Metabolites and lipids of activated mouse splenic CD8+ T cells, HILIC positive ion mode

Naive CD8+ T cells were isolated from the spleens of male C57BL/6J mice carrying a floxed G6pd allele without Cre, then activated for 24 h with plate-bound anti-CD3, anti-CD28 and IL-2. Cell extracts were analysed by HILIC LC-MS in positive ion mode, which captures choline-containing lipids, amino acids and acylcarnitines. These cells are the controls for a T cell-specific knockout of glucose-6-phosphate dehydrogenase.

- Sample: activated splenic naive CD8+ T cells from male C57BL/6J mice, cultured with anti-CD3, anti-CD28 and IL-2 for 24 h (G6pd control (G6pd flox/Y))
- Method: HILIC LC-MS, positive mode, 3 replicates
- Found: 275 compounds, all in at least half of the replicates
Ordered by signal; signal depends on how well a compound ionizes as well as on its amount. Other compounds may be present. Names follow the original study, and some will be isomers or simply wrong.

1. Glycerophosphocholine
2. Phosphorylcholine
3. PC 16:1_16:0
4. PC 18:2_16:0
5. Glutamic acid
6. PC 16:0_20:4
7. Taurine
8. Carnitine
9. Glutamine
10. LPC 16:0
11. PC 18:2_18:1
12. PC 16:0_16:1
13. PC 18:0_18:2
14. PC 16:0_18:2
15. PC 22:6_16:0
16. Acetylcarnitine
17. LPC 18:0
18. PC 18:0_20:4
19. Leucine
20. Phosphodimethylethanolamine
21. PC 18:2_18:0
22. PC 30:0
23. Isoleucine
24. ATP
25. LPC 18:1
26. PC 16:0_20:3
27. PE 20:4_19:0
28. PC 18:2_14:0
29. CAR 4:0
30. Nicotinamide
31. PC 18:1_22:6
32. PC 18:2_16:1
33. PC 40:6
34. PC 16:0/14:0
35. PC 20:4_18:0
36. PC 16:0_20:5
37. Asparagine
38. Tyrosine
39. PC P-36:3 or PC O-36:4
40. Phenylalanine
41. gamma-Butyrobetaine
42. Acetylcholine
43. PC 38:6
44. PC 16:0_17:1
45. NAD+
46. PC 18:2_22:6
47. PC 14:0_16:1
48. PE P-35:0
49. PC P-38:5 or PC O-38:6
50. PE 17:0_18:2
51. PC 22:6_18:1
52. PC 22:5_20:4
53. PC O-38:5
54. PC 16:0_16:0
55. PC 18:3_16:1
56. PC 16:1_18:2
57. PC 22:6_18:0
58. PC 18:2/17:0
59. Pyridoxine
60. PE P-18:0_19:1
61. Glutathione
62. PE 22:6_19:1
63. LPC 16:1
64. Glutathione disulfide
65. PC 20:2_22:6
66. PC 22:6_20:4
67. PC P-36:3
68. Citrulline
69. PC 17:1_16:0
70. LPE 18:0
71. PC 14:0/14:0
72. Prenylcysteine
73. PC 15:0_18:2
74. CTP
75. Glycerophosphoethanolamine
76. UDP-N-acetylglucosamine
77. Methionine
78. PE P-20:4_16:0
79. PE 18:1_20:4
80. PE 20:4_18:1
81. PE P-16:0_20:4
82. LPC 20:4
83. PE 18:0_20:4
84. Tryptophan
85. PC 20:5_16:0
86. PE 20:4_16:0
87. Lysyl-glycine
88. 5'-Methylthioadenosine
89. Pro-Leu
90. LPC 18:2
91. PE O-16:1_22:6
92. PE 22:6_16:0
93. LPE 16:0
94. 1-Methylhistidine
95. PE 16:0_20:4
96. Norepinephrine
97. Dihydrothymine
98. PE P-19:1/18:0
99. Cysteine-glutathione disulfide
100. N-alpha-Acetylarginine
101. PC 22:6_20:1
102. LPE 20:0
103. PC 20:5_16:1
104. PC 17:0/18:2
105. PC P-38:4
106. PC 17:1_18:2
107. LPC 20:3
108. S-Adenosylmethionine
109. PE 18:0_22:6
110. Leucylalanine
111. PE 16:0_22:6
112. PE 22:6_18:0
113. Pro-Ile
114. PC 20:4_17:0
115. PC P-38:3 or PC O-38:4
116. PE P-18:0_20:4
117. LPC 20:1
118. PC 22:5_15:0
119. Homostachydrine
120. Deoxycytidine
121. Indoleacetaldehyde
122. PE 18:1_22:6
123. PE P-18:1/20:4
124. LPC 22:6
125. PC 20:4_20:0
126. PE 18:1_16:0
127. PE P-38:5
128. LPE 18:1
129. Carnosine
130. Imidazolepropionic acid
131. PC P-40:6 or PC O-40:7
132. N5-Iminoethylornithine
133. PC P-40:5
134. GTP
135. PC 18:2_15:0
136. PC P-36:2 or PC O-36:3
137. PC 22:6_22:6
138. Inositol cyclic phosphate
139. PC 22:6_20:0
140. Argininosuccinic acid
141. PC 15:1_22:6
142. N-Acetylornithine
143. PC P-38:3
144. PE 20:4_17:0
145. Valylglycine
146. PS 18:0_18:2
147. Thiomorpholine 3-carboxylic acid
148. PE 18:1_18:2
149. PC 16:0_19:1
150. PC 18:0_20:2
151. PE 18:0_18:2
152. 4-(Trimethylammonio)but-2-enoic acid
153. PC 22:6_20:3
154. PG 34:1
155. LPE O-16:0
156. Cystine
157. Sphingosine
158. PC 22:6_20:2
159. Phosphoserine
160. Biotin
161. PC 16:0_15:0
162. NADP+
163. PC 22:6_16:1
164. Indole-3-acetic acid
165. PE 20:4_18:0
166. PC 22:6_17:0
167. PE 16:1_20:4
168. PC 15:0_22:5
169. PE 18:2_18:1
170. Phosphocreatine
171. PC 18:2_17:1
172. PG 16:0_18:0
173. PE 18:2_22:2
174. LPC 14:0
175. 4-Trimethylammoniobutanoic acid
176. PE P-18:0_22:6
177. PC 20:1_22:6
178. Glutaminylglutamic acid
179. LPC O-18:0
180. SM 18:1;O2/16:0
181. PC 39:4
182. N-Carboxyethyl-gamma-aminobutyric acid
183. PE 16:0_18:2
184. Asparaginylglutamic acid
185. Proline betaine
186. 4-Guanidinobutanoic acid
187. LPE 20:4
188. PC 20:4_22:6
189. PC 22:6_17:1
190. N-Methylethanolamine phosphate
191. CMP-N-glycoloylneuraminic acid
192. PC 22:6_18:3
193. 7-Ketocholesterol
194. PC 42:6
195. PE P-18:1/22:6
196. CAR 6:0
197. PE 16:0_20:5
198. Indole-3-acetamide
199. N-Acetylglutamine
200. Pipecolic acid
201. CAR 16:0
202. Prolyl-Glutamate
203. PC 13:1_22:6
204. PC P-40:6
205. PE 22:6_17:0
206. Hippuric acid
207. PC 16:0_18:1
208. Formiminoglutamic acid
209. Homomethionine
210. AMP
211. Phosphonoacetaldehyde
212. PC 18:2_19:0
213. Acetyl-CoA
214. Glutarylcarnitine
215. Indoleacetic acid
216. Cer 18:1;O2/16:1
217. CAR 4:0;OH
218. Thymine
219. PE 16:1_18:2
220. PE 17:1_18:2
221. LPE 18:3
222. Phenylpropionylglycine
223. Methionine sulfoxide
224. Trigonelline
225. LPC 22:5
226. Adenine
227. PE P-18:1_22:6
228. PC 18:1_18:0
229. LPE 22:0
230. Homocitrulline
231. Glycylleucine
232. PC P-34:2 or PC O-34:3
233. PC 19:1_22:6
234. Succinylcarnitine
235. PS 20:5_20:0
236. Aspartyl-aspartic acid
237. PC 32:1
238. PE 16:1_22:6
239. 3-Acetylacetanilide
240. CAR 18:1
241. PG 18:0_18:2
242. PE 16:1_16:0
243. LPC 20:0
244. N-Acetylserotonin
245. LPE 20:1
246. N-Acetyllysine
247. LPC 22:4
248. LPC 20:2
249. PC 17:0_22:6
250. LPC P-16:0
251. LPE 16:1
252. PC P-38:6 or PC O-38:7
253. Benzoic acid
254. PE O-18:0/22:6
255. Prolyl-Aspartate
256. 4-Acetamidobutanoic acid
257. PC 18:0_18:1
258. LPE 22:6
259. PC 18:0/18:2
260. PE 18:2_16:1
261. GDP-glucose
262. PC 19:0_22:6
263. AICAR
264. PS 20:1_18:2
265. PE 20:4_17:2
266. Adenosine
267. PE 20:4_22:6
268. PE 18:0/18:0
269. Phosphoethanolamine
270. N-Palmitoyltyrosine
271. CAR 16:2
272. LPC 20:5
273. Hypoxanthine
274. CAR 18:3
275. Cytidine

Choline metabolism dominates the top, with glycerophosphocholine, phosphorylcholine and many phosphatidylcholines, together with glutamate, glutamine, taurine and carnitine. Reduced and oxidized glutathione are both detected.